CHLRE_08g367550v5, Uncharacterized protein, Chlamydomonas reinhardtii

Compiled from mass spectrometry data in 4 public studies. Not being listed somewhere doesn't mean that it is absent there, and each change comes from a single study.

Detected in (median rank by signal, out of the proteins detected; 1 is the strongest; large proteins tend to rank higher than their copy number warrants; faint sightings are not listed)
  cultured cells: no. 2900 of 5300 (3 studies, 2100 to 3500)

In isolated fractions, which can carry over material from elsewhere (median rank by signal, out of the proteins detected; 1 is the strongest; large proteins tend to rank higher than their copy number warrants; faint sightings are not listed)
  cultured cells, cilia: no. 230 of 820 (1 study)

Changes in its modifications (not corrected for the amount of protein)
  T38 phosphorylation (CHLRE_08g367550v5): PetD ΔN vs wild type, in Chlamydomonas reinhardtii cells: 2.2× lower (n=4)